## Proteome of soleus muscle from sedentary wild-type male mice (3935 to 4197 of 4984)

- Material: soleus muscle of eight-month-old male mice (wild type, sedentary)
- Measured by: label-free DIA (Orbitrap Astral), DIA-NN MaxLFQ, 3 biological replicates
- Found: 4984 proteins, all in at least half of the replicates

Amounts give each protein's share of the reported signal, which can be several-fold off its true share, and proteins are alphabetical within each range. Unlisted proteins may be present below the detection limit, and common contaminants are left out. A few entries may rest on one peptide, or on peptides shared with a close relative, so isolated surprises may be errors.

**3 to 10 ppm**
- Predicted gene 2663 (1810009J06Rik)
- RIKEN cDNA 2700097O09 gene (2700097O09Rik)
- ATP-binding cassette sub-family A member 9 (Abca9)
- Lysosomal cobalamin transporter ABCD4 (Abcd4)
- Golgi resident protein GCP60 (Acbd3)
- Beta-adducin (Add2)
- Cytosolic carboxypeptidase 4 (Agbl1)
- A-kinase anchor protein 8 (Akap8)
- A-kinase anchor protein 9 (Akap9)
- AKT-interacting protein (Aktip)
- Delta-1-pyrroline-5-carboxylate synthase (Aldh18a1)
- UDP-N-acetylglucosamine transferase subunit ALG13 (Alg13)
- Protein angel homolog 2 (Angel2)
- Annexin A8 (Anxa8)
- AP-4 complex subunit beta-1 (Ap4b1)
- Apolipoprotein B-100 (Apob)
- Amyloid-beta precursor protein (App)
- RNA helicase aquarius (Aqr)
- Rho GTPase-activating protein 12 (Arhgap12)
- Rho GTPase-activating protein 27 (Arhgap27)
- Arylsulfatase B (Arsb)
- Ankyrin repeat and SOCS box protein 14 (Asb14)
- Cysteine protease ATG4A (Atg4a)
- Autophagy protein 5 (Atg5)
- Cholinesterase (Bche)
- Bcl-2-like protein 1 (Bcl2l1)
- BMP-2-inducible protein kinase (Bmp2k)
- C4b-binding protein (C4bpa)
- Carbonic anhydrase 14 (Ca14)
- Peripheral plasma membrane protein CASK (Cask)
- Caspase-6 (Casp6)
- Core-binding factor subunit beta (Cbfb)
- Chromobox protein homolog 5 (Cbx5)
- Coiled-coil and C2 domain-containing protein 1A (Cc2d1a)
- Cyclin-Y-like protein 1 (Ccnyl1)
- Cell division cycle protein 16 homolog (Cdc16)
- Cdc42 effector protein 1 (Cdc42ep1)
- Cyclin-dependent kinase inhibitor 1B (Cdkn1b)
- CDKN2A-interacting protein (Cdkn2aip)
- Cell adhesion molecule CEACAM1 (Ceacam1)
- Cell surface hyaluronidase (Cemip2)
- Calcium homeostasis endoplasmic reticulum protein (Cherp)
- H(+)/Cl(-) exchange transporter 7 (Clcn7)
- Conserved oligomeric Golgi complex subunit 1 (Cog1)
- Procollagen galactosyltransferase 1 (Colgalt1)
- COMM domain-containing protein 5 (Commd5)
- Cytochrome c oxidase assembly protein COX14 (Cox14)
- Quinone oxidoreductase-like protein 1 (Cryzl1)
- Cleavage stimulation factor subunit 3 (Cstf3)
- C-terminal-binding protein 2 (Ctbp2)
- CTD nuclear envelope phosphatase 1 (Ctdnep1)
- Beta-catenin-like protein 1 (Ctnnbl1)
- Procathepsin L (Ctsl)
- Cytochrome P450 2E1 (Cyp2e1)
- Diacylglycerol lipase-beta (Daglb)
- Triacylglycerol hydrolase DDHD2 (Ddhd2)
- Probable ATP-dependent RNA helicase DDX46 (Ddx46)
- ATP-dependent RNA helicase DDX51 (Ddx51)
- DEP domain-containing mTOR-interacting protein (Deptor)
- DmX-like protein 1 (Dmxl1)
- DnaJ homolog subfamily C member 16 (Dnajc16)
- DnaJ homolog subfamily C member 2 (Dnajc2)
- tRNA-dihydrouridine(47) synthase [NAD(P)(+)]-like (Dus3l)
- Segment polarity protein dishevelled homolog DVL-1 (Dvl1)
- Eukaryotic elongation factor 2 kinase (Eef2k)
- Protein EFR3 homolog A (Efr3a)
- Pikachurin (Egflam)
- EMILIN-2 (Emilin2)
- Ectonucleoside triphosphate diphosphohydrolase 5 (Entpd5)
- Erbin (Erbin)
- Endoplasmic reticulum lectin 1 (Erlec1)
- ERO1-like protein alpha (Ero1a)
- Exosome complex component MTR3 (Exosc6)
- Exosome complex component RRP45 (Exosc9)
- Coagulation factor XIII B chain (F13b)
- Protein FAM151B (Fam151b)
- F-box only protein 3 (Fbxo3)
- F-box only protein 7 (Fbxo7)
- F-box/WD repeat-containing protein 5 (Fbxw5)
- Flap endonuclease 1 (Fen1)
- Fibroblast growth factor 13 (Fgf13)
- FHF complex subunit HOOK-interacting protein 1A (Fhip1a)
- FHF complex subunit HOOK interacting protein 2A (Fhip2a)
- Friend virus susceptibility protein 1 (Fv1)
- GRB2-associated-binding protein 1 (Gab1)
- Transcriptional repressor p66-beta (Gatad2b)
- Guanylate-binding protein 7 (Gbp7)
- Guided entry of tail-anchored proteins factor 1 (Get1)
- Glucose-fructose oxidoreductase domain-containing protein 1 (Gfod1)
- Glycolipid transfer protein (Gltp)
- Guanine nucleotide-binding protein-like 3 (Gnl3)
- Golgi autoantigen, golgin subfamily b, macrogolgin 1 (Golgb1)
- Phosphatidylinositol-glycan-specific phospholipase D (Gpld1)
- Glutamate-rich WD repeat-containing protein 1 (Grwd1)
- General transcription factor IIF subunit 1 (Gtf2f1)
- GTP-binding protein 4 (Gtpbp4)
- PTB domain-containing engulfment adapter protein 1 (Gulp1)
- Histone H2AX (H2ax)
- Protein deacetylase HDAC6 (Hdac6)
- E3 ubiquitin-protein ligase HERC2 (Herc2)
- Intercellular adhesion molecule 1 (Icam1)
- Interferon-induced transmembrane protein 3 (Ifitm3)
- Immunoglobulin kappa variable 12-46 (Igkv12-46)
- Immunoglobulin kappa variable 14-111 (Igkv14-111)
- Immunoglobulin kappa variable 6-15 (Igkv6-15)
- Integrin-linked kinase-associated serine/threonine phosphatase 2C (Ilkap)
- Intersectin-2 (Itsn2)
- Protein IWS1 homolog (Iws1)
- Kinesin-like protein KIF16B (Kif16b)
- Plasma kallikrein (Klkb1)
- KICSTOR complex protein kaptin (Kptn)
- La-related protein 7 (Larp7)
- Inner nuclear membrane protein Man1 (Lemd3)
- Protein lin-7 homolog A (Lin7a)
- Volume-regulated anion channel subunit LRRC8C (Lrrc8c)
- Leucine-rich repeat flightless-interacting protein 1 (Lrrfip1)
- MAP kinase-activated protein kinase 3 (Mapkapk3)
- Induced myeloid leukemia cell differentiation protein Mcl-1 homolog (Mcl1)
- Myocyte-specific enhancer factor 2A (Mef2a/Mef2d)
- 12S rRNA N(4)-cytidine methyltransferase METTL15 (Mettl15)
- Calcium uptake protein 3, mitochondrial (Micu3)
- MAP kinase-interacting serine/threonine-protein kinase 1 (Mknk1)
- 72 kDa type IV collagenase (Mmp2)
- Vacuolar fusion protein MON1 homolog A (Mon1a)
- Large ribosomal subunit protein mL42 (Mrpl42)
- mRNA turnover protein 4 homolog (Mrto4)
- Methionyl-tRNA formyltransferase, mitochondrial (Mtfmt)
- Phosphatidylinositol-3,5-bisphosphate 3-phosphatase MTMR2 (Mtmr2)
- c-Myc-binding protein (Mycbp)
- Unconventional myosin-VI (Myo6)
- Nuclear receptor coactivator 5 (Ncoa5)
- Nucleoporin NDC1 (Ndc1)
- Ribosome quality control complex subunit NEMF (Nemf)
- Nuclear envelope integral membrane protein 1 (Nemp1)
- Nuclear factor of activated T-cells, cytoplasmic 1 (Nfatc1)
- 28S rRNA (cytosine-C(5))-methyltransferase (Nop2)
- GTPase NRas (Nras/Hras)
- Nucleobindin-2 (Nucb2)
- Nuclear pore complex protein Nup107 (Nup107)
- Nucleoporin Nup37 (Nup37)
- ADP-ribose glycohydrolase OARD1 (Oard1)
- Calcium release-activated calcium channel protein 1 (Orai1)
- Alpha-1-acid glycoprotein 2 (Orm2/Orm1)
- Oxysterol-binding protein-related protein 9 (Osbpl9)
- Protein PBDC1 (Pbdc1)
- Protocadherin 1 (Pcdh1)
- PDZ and LIM domain protein 4 (Pdlim4)
- [Pyruvate dehydrogenase [acetyl-transferring]]-phosphatase 2, mitochondrial (Pdp2)
- Sister chromatid cohesion protein PDS5 homolog A (Pds5a)
- Protein PET100 homolog, mitochondrial (Pet100)
- CDP-diacylglycerol--glycerol-3-phosphate 3-phosphatidyltransferase, mitochondrial (Pgs1)
- Phosphorylase b kinase regulatory subunit alpha, liver isoform (Phka2)
- Phosphatidylinositol 3-kinase catalytic subunit type 3 (Pik3c3)
- Phosphatidylinositol 4,5-bisphosphate 3-kinase catalytic subunit alpha isoform (Pik3ca)
- Phosphatidylinositol 3-kinase regulatory subunit alpha (Pik3r1)
- Phosphatidylinositol 4-phosphate 5-kinase type-1 alpha (Pip5k1a)
- Lysosomal phospholipase A and acyltransferase (Pla2g15)
- Inactive phospholipase C-like protein 2 (Plcl2)
- Pleckstrin homology domain-containing family F member 2 (Plekhf2)
- Plexin-B2 (Plxnb2)
- DNA-directed RNA polymerase II subunit GRINL1A (Polr2m)
- Protein-serine O-palmitoleoyltransferase porcupine (Porcn)
- Protein phosphatase 1L (Ppm1l)
- Prolyl endopeptidase-like (Prepl)
- Proteoglycan 4 (Prg4)
- 5'-AMP-activated protein kinase subunit gamma-2 (Prkag2)
- Mitochondrial ribonuclease P catalytic subunit (Prorp)
- Proteasome subunit beta type-10 (Psmb10)
- PSME3-interacting protein (Psme3ip1)
- Tyrosine-protein phosphatase non-receptor type 23 (Ptpn23)
- Receptor-type tyrosine-protein phosphatase mu (Ptprm)
- Uncharacterized protein C11orf98 homolog (Q9D937)
- RAF proto-oncogene serine/threonine-protein kinase (Raf1)
- Ran-binding protein 10 (Ranbp10)
- Ras association (RalGDS/AF-6) and pleckstrin homology domains 1 (Raph1)
- 43 kDa receptor-associated protein of the synapse (Rapsn)
- Ras GTPase-activating protein 4 (Rasa4)
- Splicing factor 45 (Rbm17)
- RNA-binding protein 20 (Rbm20)
- RNA-binding motif, single-stranded-interacting protein 2 (Rbms2)
- RCC1-like G exchanging factor-like protein (Rcc1l)
- Reticulocalbin-1 (Rcn1)
- Reticulocalbin-3 (Rcn3)
- N-acylglucosamine 2-epimerase (Renbp)
- Rieske domain-containing protein (Rfesd)
- Man(5)GlcNAc(2)-PP-dolichol translocation protein RFT1 (Rft1)
- Regulator of MON1-CCZ1 complex (Rmc1)
- E3 ubiquitin-protein ligase RNF170 (Rnf170)
- E3 ubiquitin-protein ligase RNF31 (Rnf31)
- RNA polymerase II-associated protein 1 (Rpap1)
- Regulation of nuclear pre-mRNA domain-containing protein 1B (Rprd1b)
- Protein S100-A16 (S100a16)
- U4/U6.U5 tri-snRNP-associated protein 1 (Sart1)
- Retinoid-inducible serine carboxypeptidase (Scpep1)
- N-terminal kinase-like protein (Scyl1)
- Protein transport protein Sec23B (Sec23b)
- Selenoprotein P (Selenop)
- Selenoprotein S (Selenos)
- Septin-6 (Septin6)
- Splicing factor 1 (Sf1)
- Splicing factor 3B subunit 4 (Sf3b4)
- SH2 domain-containing protein 4A (Sh2d4a)
- Endophilin-A2 (Sh3gl1)
- Signal-induced proliferation-associated protein 1 (Sipa1)
- Neutral amino acid transporter B(0) (Slc1a5)
- Large neutral amino acids transporter small subunit 1 (Slc7a5)
- Sodium/hydrogen exchanger 6 (Slc9a6)
- SWI/SNF-related matrix-associated actin-dependent regulator of chromatin subfamily E member 1 (Smarce1)
- Structural maintenance of chromosomes protein 2 (Smc2)
- Guanine nucleotide exchange protein SMCR8 (Smcr8)
- Gene model 561, (NCBI) (Smim26)
- Sorting nexin-15 (Snx15)
- Sorting nexin-17 (Snx17)
- Son of sevenless homolog 2 (Sos2)
- SPARC-like protein 1 (Sparcl1)
- SRSF protein kinase 3 (Srpk3)
- Sulfiredoxin-1 (Srxn1)
- Signal transducing adapter molecule 1 (Stam)
- STAM-binding protein (Stambp)
- Transcription elongation factor SPT6 (Supt6h)
- Tapasin (Tapbp)
- RISC-loading complex subunit TARBP2 (Tarbp2)
- TBC1 domain family member 5 (Tbc1d5)
- Transcobalamin-2 (Tcn2)
- Tectonin beta-propeller repeat-containing protein 1 (Tecpr1)
- T-cell-specific guanine nucleotide triphosphate-binding protein 2 (Tgtp2/Tgtp1)
- tRNA (guanine(6)-N(2))-methyltransferase THUMP3 (Thumpd3)
- Mitochondrial import inner membrane translocase subunit Tim10 (Timm10)
- Transmembrane protein 263 (Tmem263)
- Transmembrane protein 53 (Tmem53)
- Tripartite motif-containing 12C (Trim12c)
- E3 ubiquitin-protein ligase TRIM63 (Trim63)
- TRIO and F-actin-binding protein (Triobp)
- Thyroid receptor-interacting protein 6 (Trip6)
- tRNA (guanine(27)-N(2))-dimethyltransferase (Trmt1l)
- Tubulin beta-3 chain (Tubb3)
- Tubulin beta-4A chain (Tubb4a)
- Gamma-tubulin complex component 3 (Tubgcp3)
- Thioredoxin domain-containing protein 12 (Txndc12)
- Ubiquitin-associated domain-containing protein 2 (Ubac2)
- Ubiquitin-conjugating enzyme E2 A (Ube2a)
- Ubiquilin-1 (Ubqln1)
- Ubiquilin-4 (Ubqln4)
- Uridine 5'-monophosphate synthase (Umps)
- Regulator of nonsense transcripts 2 (Upf2)
- Ubiquitin carboxyl-terminal hydrolase 39 (Usp39)
- U3 small nucleolar RNA-associated protein 18 homolog (Utp18)
- Synaptic vesicle membrane protein VAT-1 homolog-like (Vat1l)
- Vacuolar protein sorting 13D (Vps13d)
- Vacuolar protein sorting-associated protein 37A (Vps37a)
- Vacuolar protein sorting-associated protein 51 homolog (Vps51)
- Tryptophan--tRNA ligase, mitochondrial (Wars2)
- WASH complex subunit 2 (Washc2)
- WASH complex subunit 5 (Washc5)
- WD repeat-containing protein 18 (Wdr18)
- WAS/WASL-interacting protein family member 1 (Wipf1)
- Exportin-T (Xpot)
- DNA repair protein XRCC1 (Xrcc1)
- YTH domain-containing family protein 3 (Ythdf3)
- Zinc finger and BTB domain-containing protein 20 (Zbtb20)
- Zinc finger CCCH domain-containing protein 18 (Zc3h18)
- AN1-type zinc finger protein 6 (Zfand6)
- NFX1-type zinc finger-containing protein 1 (Znfx1)